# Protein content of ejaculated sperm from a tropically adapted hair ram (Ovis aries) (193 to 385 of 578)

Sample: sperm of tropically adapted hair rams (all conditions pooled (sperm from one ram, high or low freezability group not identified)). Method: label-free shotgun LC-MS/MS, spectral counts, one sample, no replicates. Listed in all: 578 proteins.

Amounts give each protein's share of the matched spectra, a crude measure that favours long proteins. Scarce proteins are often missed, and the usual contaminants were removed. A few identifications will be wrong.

- FUCA1 Alpha-L-fucosidase 1; 0.13%
- VAPA VAMP associated protein A; 0.13%
- RNASE4 Ribonuclease A family member 4; 0.13%
- JEQ12_016936 Kazal-like domain-containing protein; 0.13%
- JEQ12_018997 Parkin coregulated; 0.13%
- MS4A14 Membrane spanning 4-domains A14; 0.12%
- SPA17 Sperm autoantigenic protein 17; 0.12%
- PRKAR1A Protein kinase cAMP-dependent type I regulatory subunit alpha; 0.12%
- JEQ12_007840 Electron transfer flavoprotein subunit alpha; 0.12%
- JEQ12_007143 Heat shock 70 kDa protein 4L; 0.12%
- YWHAE 14-3-3 protein epsilon; 0.12%
- JEQ12_009481 Uncharacterized protein; 0.12%
- AHCY Adenosylhomocysteinase; 0.12%
- FH Fumarate hydratase, mitochondrial; 0.12%
- JEQ12_012251 Jacalin-type lectin domain-containing protein; 0.12%
- JEQ12_013353 Dipeptidyl peptidase 2; 0.12%
- JEQ12_001512 Cystatin fetuin-B-type domain-containing protein; 0.12%
- MSMB Uncharacterized protein; 0.12%
- JEQ12_018658 Glycerol-3-phosphate dehydrogenase; 0.12%
- PLBD2 Phospholipase B domain containing 2; 0.12%
- JEQ12_011129 Secretoglobin family 1D member; 0.12%
- SLC2A3 Solute carrier family 2, facilitated glucose transporter member 3; 0.11%
- LOC101111242 Uncharacterized protein; 0.11%
- PARK7 Parkinsonism associated deglycase; 0.11%
- JEQ12_002649 EF-hand domain-containing protein; 0.11%
- LYZL4 Lysozyme like 4; 0.11%
- PRSS54 Serine protease 54; 0.11%
- NME1 NME/NM23 nucleoside diphosphate kinase 1; 0.11%
- JEQ12_013488 Serine/threonine-protein phosphatase 2A activator; 0.11%
- JEQ12_016394 small monomeric GTPase; 0.11%
- HEXB Uncharacterized protein; 0.11%
- JEQ12_002750 2',3'-cyclic-nucleotide 3'-phosphodiesterase; 0.11%
- JEQ12_007409 Ribose-phosphate pyrophosphokinase 1; 0.11%
- LAP3 Leucine aminopeptidase 3; 0.11%
- PTGR2 Prostaglandin reductase 2; 0.11%
- JEQ12_007311 Phosphatidylethanolamine-binding protein 1; 0.11%
- AK3 Adenylate kinase 3; 0.11%
- JEQ12_015679 Hyaluronidase; 0.11%
- PFN3 Profilin 3; 0.11%
- JEQ12_004819 Roadblock/LAMTOR2 domain-containing protein; 0.11%
- ALMS1 ALMS1 centrosome and basal body associated protein; 0.1%
- JEQ12_015488 Dihydrolipoyl dehydrogenase; 0.1%
- JEQ12_006039 EF-hand domain-containing protein; 0.1%
- JEQ12_003228 Diazepam-binding inhibitor-like 5; 0.1%
- JEQ12_015648 Proteasome subunit alpha type; 0.1%
- JEQ12_007955 TAFII28-like protein domain-containing protein; 0.1%
- JEQ12_018900 Alpha-L-fucosidase; 0.1%
- JEQ12_000783 High affinity immunoglobulin gamma Fc receptor I; 0.1%
- JEQ12_009354 Cathepsin B; 0.1%
- JEQ12_012617 Huntingtin-interacting protein 1-related protein; 0.1%
- JEQ12_016783 non-specific serine/threonine protein kinase; 0.1%
- ACLY ATP-citrate synthase; 0.1%
- CRTAC1 Cartilage acidic protein 1; 0.095%
- SYPL1 Synaptophysin like 1; 0.095%
- JEQ12_008457 Actin-like protein 7B; 0.095%
- PSMB1 Proteasome 20S subunit beta 1; 0.095%
- A0AC11AV00 Uncharacterized protein; 0.095%
- LOC101117129 Uncharacterized protein; 0.095%
- LOC121818205 Uncharacterized protein; 0.095%
- HSPD1 Uncharacterized protein; 0.095%
- GAPDH Glyceraldehyde-3-phosphate dehydrogenase; 0.09%
- JEQ12_001872 Glutamine amidotransferase-like class 1 domain-containing protein 3A, mitochondrial; 0.09%
- JEQ12_015495 Thioredoxin domain-containing protein 3; 0.09%
- TPP2 Tripeptidyl peptidase 2; 0.09%
- HSPA2 Heat shock protein family A (Hsp70) member 2; 0.09%
- JEQ12_002506 Galectin-3-binding protein; 0.09%
- JEQ12_015169 Uncharacterized protein; 0.09%
- JEQ12_007295 ODAD1 central coiled coil region domain-containing protein; 0.09%
- COX6B2 Cytochrome c oxidase subunit 6B2; 0.085%
- CFAP45 Cilia and flagella associated protein 45; 0.085%
- CCDC136 Coiled-coil domain containing 136; 0.085%
- TEKT5 Tektin 5; 0.085%
- A0A836ABY1 Aspartyl aminopeptidase; 0.085%
- SCCPDH Saccharopine dehydrogenase (putative); 0.085%
- TPI1 Triosephosphate isomerase; 0.079%
- JEQ12_013451 Uncharacterized protein; 0.079%
- JEQ12_007832 Hydroxylysine kinase; 0.079%
- AK7 Adenylate kinase 7; 0.079%
- TSSK4 Testis specific serine kinase 4; 0.079%
- UBXN11 UBX domain protein 11; 0.079%
- PSMA6 Proteasome 20S subunit alpha 6; 0.079%
- GOT1 Glutamic-oxaloacetic transaminase 1; 0.079%
- ISOC2 Isochorismatase domain containing 2; 0.074%
- SPACA4 Sperm acrosome associated 4; 0.074%
- A0A836D3J2 Malate dehydrogenase; 0.074%
- CIMIP2C Ciliary microtubule inner protein 2C; 0.074%
- JEQ12_015192 Neuronal-specific septin-3; 0.074%
- ODF1 Outer dense fiber of sperm tails 1; 0.074%
- A0AC11DZV2 Uncharacterized protein; 0.074%
- LCN12 Lipocalin 12; 0.074%
- JEQ12_013831 Exportin-1; 0.074%
- CSNK2A1 Casein kinase 2 alpha 1; 0.074%
- RSPH9 Radial spoke head component 9; 0.074%
- JEQ12_006696 ATP synthase peripheral stalk subunit b, mitochondrial; 0.074%
- JEQ12_020348 Four and a half LIM domains protein 1; 0.074%
- JEQ12_008027 Calmin; 0.074%
- ENKUR Enkurin, TRPC channel interacting protein; 0.069%
- JEQ12_004161 Armadillo repeat-containing protein 3; 0.069%
- JEQ12_006043 10 kDa heat shock protein, mitochondrial; 0.069%
- JEQ12_015583 3-hydroxyisobutyrate dehydrogenase, mitochondrial; 0.069%
- UBA52 Ubiquitin-ribosomal protein eL40 fusion protein; 0.069%
- JEQ12_001539 26S proteasome non-ATPase regulatory subunit 2; 0.069%
- GDI1 GDP dissociation inhibitor 1; 0.069%
- PSMB5 Proteasome 20S subunit beta 5; 0.069%
- JEQ12_000787 Histone H2A; 0.069%
- JEQ12_012402 Dynein axonemal heavy chain 3; 0.069%
- INSL6 Insulin like 6; 0.069%
- CUTA Uncharacterized protein; 0.069%
- LOC105608393 Uncharacterized protein; 0.064%
- CHD8 Chromodomain-helicase-DNA-binding protein 8; 0.064%
- ME1 Malic enzyme 1; 0.064%
- JEQ12_000227 Cilia- and flagella-associated protein 57; 0.064%
- SDHA Succinate dehydrogenase complex flavoprotein subunit A; 0.064%
- SIRPD Uncharacterized protein; 0.064%
- NSF N-ethylmaleimide sensitive factor, vesicle fusing ATPase; 0.064%
- IDH1 Isocitrate dehydrogenase [NADP] cytoplasmic; 0.064%
- ROPN1L Rhophilin associated tail protein 1 like; 0.064%
- JEQ12_019269 EF-hand domain-containing protein; 0.064%
- JEQ12_003732 Solute carrier family 2, facilitated glucose transporter member 5; 0.064%
- JEQ12_018285 ATPase family gene 2 protein homolog B; 0.064%
- JEQ12_008366 Dynein axonemal heavy chain 12; 0.064%
- PGK1 Phosphoglycerate kinase; 0.064%
- JEQ12_003319 T-complex protein 1 subunit zeta-2; 0.064%
- JEQ12_018452 Dynein axonemal light chain 1; 0.064%
- JEQ12_007578 non-specific serine/threonine protein kinase; 0.064%
- PPP2R1A Uncharacterized protein; 0.064%
- PSMB4 Proteasome 20S subunit beta 4; 0.064%
- LOC101105383 Uncharacterized protein; 0.064%
- LOC114116333 Uncharacterized protein; 0.064%
- LOC114112803 Uncharacterized protein; 0.064%
- JEQ12_005378 Ig-like domain-containing protein; 0.064%
- JEQ12_008890 Dynein axonemal intermediate chain 1; 0.058%
- A0AC11BX69 Uncharacterized protein; 0.058%
- RSPH3 Radial spoke head 3; 0.058%
- JEQ12_018981 Superoxide dismutase; 0.058%
- LOC101115856 Uncharacterized protein; 0.058%
- JEQ12_008329 Succinate-CoA ligase subunit beta; 0.058%
- ATP6V1B2 ATPase H+ transporting V1 subunit B2; 0.058%
- PSMA5 Proteasome 20S subunit alpha 5; 0.058%
- JEQ12_000460 Quinone oxidoreductase; 0.058%
- JEQ12_014446 ATP-dependent 6-phosphofructokinase; 0.058%
- JEQ12_017450 Ubiquitin-like modifier-activating enzyme 6; 0.058%
- NME5 NME/NM23 family member 5; 0.058%
- CT47C1 Uncharacterized protein; 0.058%
- PABIR3 Uncharacterized protein; 0.058%
- EQTN Uncharacterized protein; 0.058%
- CFAP20 Cilia and flagella associated protein 20; 0.058%
- JEQ12_016755 ATP synthase F(1) complex subunit delta, mitochondrial; 0.058%
- JEQ12_015278 Outer dense fiber protein 3B; 0.058%
- JEQ12_016723 Basigin; 0.058%
- GPX6 Glutathione peroxidase 6; 0.058%
- JEQ12_010827 Enoyl-CoA delta isomerase 2; 0.058%
- BPIFA3 BPI fold containing family A member 3; 0.053%
- SERPINF2 Serpin family F member 2; 0.053%
- JEQ12_010668 Histone H2B; 0.053%
- EFR3A EFR3 homolog A; 0.053%
- JEQ12_018425 Disintegrin and metalloproteinase domain-containing protein 20-like; 0.053%
- JEQ12_014919 Phospholipase B-like; 0.053%
- CAPNS1 Calpain small subunit 1; 0.053%
- NPEPPS Aminopeptidase puromycin sensitive; 0.053%
- CSNK1A1 Casein kinase I isoform alpha; 0.053%
- TMEM190 Uncharacterized protein; 0.053%
- ACTL7B Actin like 7B; 0.053%
- OXCT1 3-oxoacid CoA-transferase 1; 0.053%
- PSMA3 Proteasome 20S subunit alpha 3; 0.053%
- JEQ12_006355 DnaJ homolog subfamily B member 13; 0.053%
- JEQ12_019549 Carbonic anhydrase; 0.053%
- CAPN11 Calpain 11; 0.053%
- HINT1 Uncharacterized protein; 0.053%
- JEQ12_000786 Histone H4; 0.053%
- GNPDA2 Glucosamine-6-phosphate deaminase 2; 0.053%
- JEQ12_002744 Heat shock protein beta-9; 0.048%
- JEQ12_003395 Septin-type G domain-containing protein; 0.048%
- JEQ12_011976 NADH dehydrogenase [ubiquinone] flavoprotein 2, mitochondrial; 0.048%
- IDH3A Isocitrate dehydrogenase (NAD(+)) 3 catalytic subunit alpha; 0.048%
- LOC101114959 Uncharacterized protein; 0.048%
- DEFB116 Defensin beta 116; 0.048%
- SEPTIN10 Septin 10; 0.048%
- JEQ12_010399 Uncharacterized protein; 0.048%
- JEQ12_016166 Uncharacterized protein; 0.048%
- SUCLG1 Succinate--CoA ligase; 0.048%
- JEQ12_008892 Spermatid-specific manchette-related protein 1; 0.048%
- PSAP Prosaposin; 0.048%
- PSMA8 Proteasome 20S subunit alpha 8; 0.048%
- ATP6V1E2 ATPase H+ transporting V1 subunit E2; 0.048%
- UGP2 UDP-glucose pyrophosphorylase 2; 0.048%
- SPMIP5 Sperm microtubule inner protein 5; 0.048%
- JEQ12_008966 Importin N-terminal domain-containing protein; 0.048%
- JEQ12_018837 Ectonucleotide pyrophosphatase/phosphodiesterase family member 3; 0.048%
- PSMD6 Proteasome 26S subunit, non-ATPase 6; 0.048%
- DYDC1 DPY30 domain containing 1; 0.042%
- Q30B87 glutathione transferase; 0.042%
- JEQ12_020228 FUN14 domain-containing protein 2; 0.042%